Intracellular metabolites of human BT-474 breast cancer cells after 24 h with DMSO vehicle

BT-474 breast cancer cells were grown in RPMI-1640 with dialyzed serum and treated with DMSO vehicle for 24 h. The cells were washed with PBS and extracted in cold 80% methanol. Metabolites were measured by targeted HILIC mass spectrometry in positive ion mode.

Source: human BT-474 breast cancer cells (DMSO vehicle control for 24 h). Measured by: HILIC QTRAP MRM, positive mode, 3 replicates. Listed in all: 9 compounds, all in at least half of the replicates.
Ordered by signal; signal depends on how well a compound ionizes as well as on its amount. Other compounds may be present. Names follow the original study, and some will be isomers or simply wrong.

1. Alanine
2. NAD+
3. CAR 2:0
4. Asparagine
5. Biotin
6. Ornithine
7. Acetyl-CoA
8. NADH
9. Malonyl-CoA

The panel includes redox cofactors (NAD+ and NADH), acetyl-CoA, malonyl-CoA and acetylcarnitine, which together report on energy metabolism and the supply of building blocks for fatty acid synthesis.